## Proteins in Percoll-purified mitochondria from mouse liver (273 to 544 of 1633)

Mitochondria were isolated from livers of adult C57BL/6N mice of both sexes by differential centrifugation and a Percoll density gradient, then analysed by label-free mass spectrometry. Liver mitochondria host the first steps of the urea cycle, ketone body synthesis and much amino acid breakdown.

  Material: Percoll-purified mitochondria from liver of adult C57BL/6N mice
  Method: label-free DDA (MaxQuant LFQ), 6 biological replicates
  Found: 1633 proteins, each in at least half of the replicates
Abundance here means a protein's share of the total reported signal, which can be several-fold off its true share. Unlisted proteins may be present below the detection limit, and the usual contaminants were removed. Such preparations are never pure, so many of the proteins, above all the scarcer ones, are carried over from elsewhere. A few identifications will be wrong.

Rank,Gene,Description,Abundance (%),Seen in
273,Ugt2b34,UDP-glucuronosyltransferase,0.049,6/6
274,Hagh,"Hydroxyacylglutathione hydrolase, mitochondrial",0.049,6/6
275,Acad10,Acyl-CoA dehydrogenase family member 10,0.049,6/6
276,Ndufa5,NADH dehydrogenase [ubiquinone] 1 alpha subcomplex subunit 5,0.049,6/6
277,Ndufab1,"Acyl carrier protein, mitochondrial",0.048,6/6
278,Urah,5-hydroxyisourate hydrolase,0.048,6/6
279,Ndufs7,"NADH dehydrogenase [ubiquinone] iron-sulfur protein 7, mitochondrial",0.048,6/6
280,Cyp1a2,Cytochrome P450 1A2,0.048,6/6
281,Uqcr10,Cytochrome b-c1 complex subunit 9,0.047,6/6
282,Idh1,Isocitrate dehydrogenase [NADP] cytoplasmic,0.047,6/6
283,Ndufs4,"NADH dehydrogenase [ubiquinone] iron-sulfur protein 4, mitochondrial",0.047,6/6
284,Lactb,"Serine beta-lactamase-like protein LACTB, mitochondrial",0.046,6/6
285,Mecr,"Enoyl-[acyl-carrier-protein] reductase, mitochondrial",0.046,6/6
286,Slc25a12,"Electrogenic aspartate/glutamate antiporter SLC25A12, mitochondrial",0.046,6/6
287,Lrrc59,Leucine-rich repeat-containing protein 59,0.046,6/6
288,Ddost,Dolichyl-diphosphooligosaccharide--protein glycosyltransferase 48 kDa subunit,0.045,6/6
289,Eci2,Enoyl-CoA delta isomerase 2,0.045,6/6
290,Timm13,Mitochondrial import inner membrane translocase subunit Tim13,0.045,6/6
291,Timm44,Mitochondrial import inner membrane translocase subunit TIM44,0.045,6/6
292,Pgrmc1,Membrane-associated progesterone receptor component 1,0.045,6/6
293,Hyou1,Hypoxia up-regulated protein 1,0.044,6/6
294,Mlycd,"Malonyl-CoA decarboxylase, mitochondrial",0.044,6/6
295,Nit2,Omega-amidase NIT2,0.044,6/6
296,Ppib,Peptidyl-prolyl cis-trans isomerase B,0.044,6/6
297,Pdia6,Protein disulfide-isomerase A6,0.044,6/6
298,Rdh7,Retinol dehydrogenase 7,0.043,6/6
299,Pmpca,Mitochondrial-processing peptidase subunit alpha,0.043,6/6
300,Acot13,Acyl-coenzyme A thioesterase 13,0.043,6/6
301,Phyh,"Phytanoyl-CoA dioxygenase, peroxisomal",0.042,6/6
302,Rmdn3,Regulator of microtubule dynamics protein 3,0.042,6/6
303,Acsl5,Long-chain-fatty-acid--CoA ligase 5,0.042,6/6
304,Fahd1,"Oxaloacetate tautomerase FAHD1, mitochondrial",0.041,6/6
305,Psap,Prosaposin,0.041,6/6
306,Ephx1,Epoxide hydrolase 1,0.041,6/6
307,Acss3,"Acyl-CoA synthetase short-chain family member 3, mitochondrial",0.041,6/6
308,Hspa8,Heat shock cognate 71 kDa protein,0.041,6/6
309,Ca5a,"Carbonic anhydrase 5A, mitochondrial",0.041,6/6
310,Ndufc2,NADH dehydrogenase [ubiquinone] 1 subunit C2,0.041,6/6
311,Pdia5,Protein disulfide-isomerase A5,0.04,6/6
312,Myh9,Myosin-9,0.039,6/6
313,Vapa,Vesicle-associated membrane protein-associated protein A,0.039,6/6
314,Rida,2-iminobutanoate/2-iminopropanoate deaminase,0.039,6/6
315,Cycs,"Cytochrome c, somatic",0.039,6/6
316,Gpd1,"Glycerol-3-phosphate dehydrogenase [NAD(+)], cytoplasmic",0.038,6/6
317,Atp5me,"ATP synthase F(0) complex subunit e, mitochondrial",0.038,6/6
318,Hsd3b9,"Hydroxy-delta-5-steroid dehydrogenase, 3 beta- and steroid delta-isomerase 9",0.038,5/6
319,Mpc2,Mitochondrial pyruvate carrier 2,0.038,6/6
320,Eef1a1,Elongation factor 1-alpha 1,0.038,6/6
321,Ndufa2,NADH dehydrogenase [ubiquinone] 1 alpha subcomplex subunit 2,0.037,6/6
322,Pitrm1,"Presequence protease, mitochondrial",0.037,6/6
323,Akr7a2,Aflatoxin B1 aldehyde reductase member 2,0.037,6/6
324,Fabp1,"Fatty acid-binding protein, liver",0.037,6/6
325,Cyp2d10,Cytochrome P450 2D10,0.037,6/6
326,Cbr4,3-oxoacyl-[acyl-carrier-protein] reductase,0.036,6/6
327,Agmat,"Guanidino acid hydrolase, mitochondrial",0.036,6/6
328,Msra,Mitochondrial peptide methionine sulfoxide reductase,0.036,6/6
329,Gulo,L-gulonolactone oxidase,0.036,6/6
330,Clpx,Caseinolytic mitochondrial matrix peptidase chaperone subunit,0.036,6/6
331,Ces2e,Pyrethroid hydrolase Ces2e,0.036,6/6
332,Afg3l2,Mitochondrial inner membrane m-AAA protease component AFG3L2,0.036,6/6
333,Mrpl12,Large ribosomal subunit protein bL12m,0.036,6/6
334,Samm50,Sorting and assembly machinery component 50 homolog,0.036,6/6
335,Cyp2c37,Cytochrome P450 2C37,0.035,6/6
336,Glyctk,Glycerate kinase,0.035,6/6
337,Ganab,Neutral alpha-glucosidase AB,0.035,6/6
338,Amt,"Aminomethyltransferase, mitochondrial",0.035,6/6
339,Cyp2a12,Cytochrome P450 2A12,0.035,6/6
340,Lactb2,Endoribonuclease LACTB2,0.035,6/6
341,Ndufa13,NADH dehydrogenase [ubiquinone] 1 alpha subcomplex subunit 13,0.035,6/6
342,Cyp2d26,Cytochrome P450 2D26,0.035,6/6
343,Ndufa12,NADH dehydrogenase [ubiquinone] 1 alpha subcomplex subunit 12,0.034,6/6
344,Serpina1c/Serpina1a,Alpha-1-antitrypsin 1-3,0.034,6/6
345,Vapb,Vesicle-associated membrane protein-associated protein B,0.034,6/6
346,Gstz1,Maleylacetoacetate isomerase,0.034,6/6
347,Nfs1,Cysteine desulfurase,0.034,6/6
348,Ptgr3,Prostaglandin reductase-3,0.034,6/6
349,Hsd3b5,NADPH-dependent 3-keto-steroid reductase Hsd3b5,0.033,5/6
350,Ces1,Liver carboxylesterase 1,0.033,6/6
351,Mtco1,Cytochrome c oxidase subunit 1,0.033,6/6
352,Ndufb9,NADH dehydrogenase [ubiquinone] 1 beta subcomplex subunit 9,0.032,6/6
353,Comt,Catechol O-methyltransferase,0.032,6/6
354,Dbi,Acyl-CoA-binding protein,0.032,6/6
355,Atp5mj,"ATP synthase F(0) complex subunit j, mitochondrial",0.031,6/6
356,Stt3a,Dolichyl-diphosphooligosaccharide--protein glycosyltransferase subunit STT3A,0.031,6/6
357,Hsd17b8,(3R)-3-hydroxyacyl-CoA dehydrogenase,0.031,6/6
358,Pdhx,"Pyruvate dehydrogenase protein X component, mitochondrial",0.031,6/6
359,Ugt2b36,UDP-glucuronosyltransferase,0.031,6/6
360,Tmt1b,Thiol S-methyltransferase TMT1B,0.03,6/6
361,Clpp,"ATP-dependent Clp protease proteolytic subunit, mitochondrial",0.03,6/6
362,Ppif,"Peptidyl-prolyl cis-trans isomerase F, mitochondrial",0.03,6/6
363,Apool,MICOS complex subunit Mic27,0.03,6/6
364,Ctsz,Cathepsin Z,0.029,6/6
365,Ndufs8,"NADH dehydrogenase [ubiquinone] iron-sulfur protein 8, mitochondrial",0.029,6/6
366,Prdx4,Peroxiredoxin-4,0.029,6/6
367,Prdx1,Peroxiredoxin-1,0.029,6/6
368,Ndufb8,"NADH dehydrogenase [ubiquinone] 1 beta subcomplex subunit 8, mitochondrial",0.029,6/6
369,Dglucy,"D-glutamate cyclase, mitochondrial",0.029,6/6
370,Dnajc11,DnaJ homolog subfamily C member 11,0.029,6/6
371,Ndufa7,NADH dehydrogenase [ubiquinone] 1 alpha subcomplex subunit 7,0.029,6/6
372,Gfm1,"Elongation factor G, mitochondrial",0.028,6/6
373,Scpep1,Retinoid-inducible serine carboxypeptidase,0.028,6/6
374,Lonp2,"Lon protease homolog 2, peroxisomal",0.028,6/6
375,Acot2,"Acyl-coenzyme A thioesterase 2, mitochondrial",0.028,6/6
376,Fam136a,Protein FAM136A,0.028,6/6
377,Ndufb7,NADH dehydrogenase [ubiquinone] 1 beta subcomplex subunit 7,0.028,6/6
378,Auh,"Methylglutaconyl-CoA hydratase, mitochondrial",0.028,6/6
379,Gpam,"Glycerol-3-phosphate acyltransferase 1, mitochondrial",0.028,6/6
380,Dhrs1,Dehydrogenase/reductase SDR family member 1,0.028,6/6
381,Ces2a,Pyrethroid hydrolase Ces2a,0.028,6/6
382,Fdxr,"NADPH:adrenodoxin oxidoreductase, mitochondrial",0.028,6/6
383,Ugt3a2,UDP-glucuronosyltransferase 3A2,0.028,6/6
384,Cryzl2,Quinone oxidoreductase-like protein 2,0.027,6/6
385,Ndufs5,NADH dehydrogenase [ubiquinone] iron-sulfur protein 5,0.027,6/6
386,Oxsm,"3-oxoacyl-[acyl-carrier-protein] synthase, mitochondrial",0.027,6/6
387,Fam162a,Protein FAM162A,0.027,6/6
388,Mtx2,Metaxin-2,0.027,6/6
389,Ndufb3,NADH dehydrogenase [ubiquinone] 1 beta subcomplex subunit 3,0.026,6/6
390,Atp5f1e,"ATP synthase F(1) complex subunit epsilon, mitochondrial",0.026,6/6
391,Atp5mf,"ATP synthase F(0) complex subunit f, mitochondrial",0.026,6/6
392,Vps13d,Vacuolar protein sorting 13D,0.026,6/6
393,Kyat3,Kynurenine--oxoglutarate transaminase 3,0.026,6/6
394,L2hgdh,"L-2-hydroxyglutarate dehydrogenase, mitochondrial",0.026,6/6
395,Hdhd3,Haloacid dehalogenase-like hydrolase domain-containing protein 3,0.026,6/6
396,Ociad1,OCIA domain-containing protein 1,0.026,6/6
397,Stoml2,"Stomatin-like protein 2, mitochondrial",0.026,6/6
398,Tfam,"Transcription factor A, mitochondrial",0.026,6/6
399,Acsf3,"Malonate--CoA ligase ACSF3, mitochondrial",0.026,6/6
400,Ndufb6,NADH dehydrogenase [ubiquinone] 1 beta subcomplex subunit 6,0.025,6/6
401,Rmdn1,Regulator of microtubule dynamics protein 1,0.025,6/6
402,Ssr4,Translocon-associated protein subunit delta,0.025,6/6
403,Rmdn2,Regulator of microtubule dynamics protein 2,0.025,6/6
404,Fahd2a,"Oxaloacetate tautomerase Fahd2a, mitochondrial",0.025,6/6
405,Abhd11,sn-1-specific diacylglycerol lipase ABHD11,0.025,6/6
406,Hebp1,Heme-binding protein 1,0.025,6/6
407,Mtx1,Metaxin-1,0.024,6/6
408,Ak4,"Adenylate kinase 4, mitochondrial",0.024,6/6
409,Coasy,Bifunctional coenzyme A synthase,0.024,6/6
410,Mrpl41,Large ribosomal subunit protein mL41,0.024,6/6
411,Pon1,Serum paraoxonase/arylesterase 1,0.024,6/6
412,Lamp2,Lysosome-associated membrane glycoprotein 2,0.024,6/6
413,Glod4,Glyoxalase domain-containing protein 4,0.024,6/6
414,Idh3g,"Isocitrate dehydrogenase [NAD] subunit gamma 1, mitochondrial",0.024,6/6
415,Sec61a1,Protein transport protein Sec61 subunit alpha isoform 1,0.023,6/6
416,Mug1,Murinoglobulin-1,0.023,6/6
417,Tpp1,Tripeptidyl-peptidase 1,0.023,6/6
418,Atp5f1c,"ATP synthase F(1) complex subunit gamma, mitochondrial",0.023,6/6
419,Ndufv3,NADH:ubiquinone oxidoreductase core subunit V3,0.023,6/6
420,Mcee,"Methylmalonyl-CoA epimerase, mitochondrial",0.023,6/6
421,Fmo1,Flavin-containing monooxygenase 1,0.023,6/6
422,Hao1,2-Hydroxyacid oxidase 1,0.023,6/6
423,Slc25a45,Solute carrier family 25 member 45,0.023,6/6
424,Poldip2,Polymerase delta-interacting protein 2,0.022,6/6
425,Ctsh,Pro-cathepsin H,0.022,6/6
426,Mthfd1,"C-1-tetrahydrofolate synthase, cytoplasmic",0.022,6/6
427,Abcb7,"Iron-sulfur clusters transporter ABCB7, mitochondrial",0.022,6/6
428,Prkcsh,Glucosidase 2 subunit beta,0.022,6/6
429,Pmpcb,Mitochondrial-processing peptidase subunit beta,0.022,6/6
430,Scarb2,Lysosome membrane protein 2,0.022,6/6
431,Hbb-bs,Beta-globin,0.022,6/6
432,Mup8,Major urinary protein 5,0.021,5/6
433,Lgmn,Legumain,0.021,6/6
434,Ndufb5,"NADH dehydrogenase [ubiquinone] 1 beta subcomplex subunit 5, mitochondrial",0.021,6/6
435,Lman1,Protein ERGIC-53,0.021,6/6
436,Serpina3k,Serine protease inhibitor A3K,0.021,6/6
437,Ptges2,Prostaglandin E synthase 2,0.021,6/6
438,Ndufb4,NADH dehydrogenase [ubiquinone] 1 beta subcomplex subunit 4,0.021,6/6
439,Dnaja3,"DnaJ homolog subfamily A member 3, mitochondrial",0.021,6/6
440,Txn2,"Thioredoxin, mitochondrial",0.021,6/6
441,Selenbp1,Methanethiol oxidase,0.021,6/6
442,Cyp2c70,Cytochrome P450 2C70,0.02,6/6
443,Mup20,Major urinary protein 20,0.02,6/6
444,Bcap31,B-cell receptor-associated protein 31,0.02,6/6
445,Naxe,NAD(P)H-hydrate epimerase,0.02,6/6
446,Ndufa3,NADH dehydrogenase [ubiquinone] 1 alpha subcomplex subunit 3,0.02,6/6
447,Nudt12,NAD-capped RNA hydrolase NUDT12,0.019,6/6
448,Slc25a42,Mitochondrial coenzyme A transporter SLC25A42,0.019,6/6
449,Nit1,Deaminated glutathione amidase,0.019,6/6
450,Sfxn2,Sideroflexin-2,0.019,6/6
451,Pnpt1,"Polyribonucleotide nucleotidyltransferase 1, mitochondrial",0.019,6/6
452,Timm9,Mitochondrial import inner membrane translocase subunit Tim9,0.019,6/6
453,Coq6,"Ubiquinone biosynthesis monooxygenase COQ6, mitochondrial",0.018,6/6
454,Timm8b,Mitochondrial import inner membrane translocase subunit Tim8 B,0.018,6/6
455,Man2b1,Lysosomal alpha-mannosidase,0.018,6/6
456,Lipa,Lysosomal acid lipase/cholesteryl ester hydrolase,0.018,6/6
457,Pxmp2,Peroxisomal membrane protein 2,0.018,6/6
458,Tmem14c,Transmembrane protein 14C,0.018,6/6
459,Cyb5b,Cytochrome b5 type B,0.018,6/6
460,Mix23,Protein MIX23,0.018,6/6
461,Hsd17b2,Estradiol 17-beta-dehydrogenase 2,0.018,6/6
462,Tecr,Very-long-chain enoyl-CoA reductase,0.018,6/6
463,Ftl1,Ferritin light chain 1,0.018,6/6
464,Fmo3,Flavin-containing monooxygenase 3,0.018,4/6
465,Ppia,Peptidyl-prolyl cis-trans isomerase A,0.018,6/6
466,Acp5,Tartrate-resistant acid phosphatase type 5,0.017,6/6
467,Acnat1,Acyl-coenzyme A amino acid N-acyltransferase 1,0.017,6/6
468,Timm50,Mitochondrial import inner membrane translocase subunit TIM50,0.017,6/6
469,Asah1,Acid ceramidase,0.017,6/6
470,Hsp90ab1,Heat shock protein HSP 90-beta,0.017,6/6
471,Plpbp,Pyridoxal phosphate homeostasis protein,0.017,6/6
472,Ebp,"3-beta-hydroxysteroid-Delta(8),Delta(7)-isomerase",0.017,6/6
473,Nat8f2,N-acetyltransferase family 8 member 2,0.017,6/6
474,Cyp2c68,"Cytochrome P450, family 2, subfamily c, polypeptide 68",0.017,6/6
475,Endog,"Endonuclease G, mitochondrial",0.017,6/6
476,Hba,Hemoglobin subunit alpha,0.017,6/6
477,Rpl7,Large ribosomal subunit protein uL30,0.016,6/6
478,Rplp2,Large ribosomal subunit protein P2,0.016,6/6
479,Tmem256,Transmembrane protein 256,0.016,6/6
480,Cpq,Carboxypeptidase Q,0.016,6/6
481,Ppt1,Palmitoyl-protein thioesterase 1,0.016,6/6
482,Ssbp1,"Single-stranded DNA-binding protein, mitochondrial",0.016,6/6
483,Cisd3,"CDGSH iron-sulfur domain-containing protein 3, mitochondrial",0.016,6/6
484,Acp6,Lysophosphatidic acid phosphatase type 6,0.016,6/6
485,Pdk1,"[Pyruvate dehydrogenase (acetyl-transferring)] kinase isozyme 1, mitochondrial",0.016,6/6
486,Pdk2,"[Pyruvate dehydrogenase (acetyl-transferring)] kinase isozyme 2, mitochondrial",0.016,6/6
487,Pcbd2,Pterin-4-alpha-carbinolamine dehydratase 2,0.016,6/6
488,Hsd17b13,17-beta-hydroxysteroid dehydrogenase 13,0.016,6/6
489,Coq7,"NADPH-dependent 3-demethoxyubiquinone 3-hydroxylase, mitochondrial",0.016,6/6
490,Pzp,Pregnancy zone protein,0.016,6/6
491,Tmem205,Transmembrane protein 205,0.016,6/6
492,Mocs1,Molybdenum cofactor biosynthesis protein 1,0.016,6/6
493,Lypla1,Acyl-protein thioesterase 1,0.016,6/6
494,Coq3,"Ubiquinone biosynthesis O-methyltransferase, mitochondrial",0.015,6/6
495,Mrps22,Small ribosomal subunit protein mS22,0.015,6/6
496,Synj2bp,Synaptojanin-2-binding protein,0.015,6/6
497,Glrx5,"Glutaredoxin-related protein 5, mitochondrial",0.015,6/6
498,Gcsh,"Glycine cleavage system H protein, mitochondrial",0.015,6/6
499,Atad1,Outer mitochondrial transmembrane helix translocase,0.015,6/6
500,Rpl3,Large ribosomal subunit protein uL3,0.015,6/6
501,Cryz,Quinone oxidoreductase,0.015,6/6
502,Gaa,Lysosomal alpha-glucosidase,0.015,6/6
503,Tacc3,Transforming acidic coiled-coil-containing protein 3,0.015,5/6
504,Mdh1,"Malate dehydrogenase, cytoplasmic",0.015,6/6
505,Ptrh2,"Peptidyl-tRNA hydrolase 2, mitochondrial",0.015,6/6
506,Slc25a21,Mitochondrial 2-oxodicarboxylate carrier,0.015,6/6
507,Mavs,Mitochondrial antiviral-signaling protein,0.015,6/6
508,Gfer,FAD-linked sulfhydryl oxidase ALR,0.014,6/6
509,Acbd5,Acyl-CoA-binding domain-containing protein 5,0.014,6/6
510,Cyp2c23,Cytochrome P450 2C44,0.014,6/6
511,Slirp,"SRA stem-loop-interacting RNA-binding protein, mitochondrial",0.014,6/6
512,Cyp3a41a,Cytochrome P450 3A41,0.014,6/6
513,Macrod1,ADP-ribose glycohydrolase MACROD1,0.014,6/6
514,Crat,Carnitine O-acetyltransferase,0.014,6/6
515,Opa3,Optic atrophy 3 protein homolog,0.014,6/6
516,Snd1,Staphylococcal nuclease domain-containing protein 1,0.014,6/6
517,Cyp2a5,Cytochrome P450 2A5,0.014,6/6
518,Rpl10a,Large ribosomal subunit protein uL1,0.014,6/6
519,Hsd17b12,Very-long-chain 3-oxoacyl-CoA reductase,0.014,6/6
520,Tomm40,Mitochondrial import receptor subunit TOM40 homolog,0.014,6/6
521,Mmab,Corrinoid adenosyltransferase MMAB,0.014,6/6
522,Plbd1,Phospholipase B-like 1,0.014,6/6
523,Pm20d1,N-fatty-acyl-amino acid synthase/hydrolase PM20D1,0.014,6/6
524,Aldob,Fructose-bisphosphate aldolase B,0.014,6/6
525,Ttr,Transthyretin,0.014,6/6
526,Rplp0,Large ribosomal subunit protein uL10,0.014,6/6
527,H6pd,GDH/6PGL endoplasmic bifunctional protein,0.014,6/6
528,Acot12,Acetyl-coenzyme A thioesterase,0.014,6/6
529,Rab1a,small monomeric GTPase,0.014,6/6
530,Rtn4ip1,"NAD(P)H oxidoreductase RTN4IP1, mitochondrial",0.014,6/6
531,Gsr,"Glutathione reductase, mitochondrial",0.013,6/6
532,Timm8a1,Mitochondrial import inner membrane translocase subunit Tim8 A,0.013,6/6
533,Ndufa11,NADH dehydrogenase [ubiquinone] 1 alpha subcomplex subunit 11,0.013,6/6
534,Pex14,Peroxisomal membrane protein PEX14,0.013,6/6
535,Apoe,Apolipoprotein E,0.013,6/6
536,Taco1,Translational activator of cytochrome c oxidase 1,0.013,6/6
537,Mogs,Mannosyl-oligosaccharide glucosidase,0.013,6/6
538,Timm10,Mitochondrial import inner membrane translocase subunit Tim10,0.013,6/6
539,Lamp1,Lysosome-associated membrane glycoprotein 1,0.013,6/6
540,Irgm1,Immunity-related GTPase family M protein 1,0.013,6/6
541,Nags,"N-acetylglutamate synthase, mitochondrial",0.013,6/6
542,Gc,Vitamin D-binding protein,0.013,6/6
543,Sugct,Succinyl-CoA:glutarate CoA-transferase,0.013,6/6
544,Entpd5,Ectonucleoside triphosphate diphosphohydrolase 5,0.013,6/6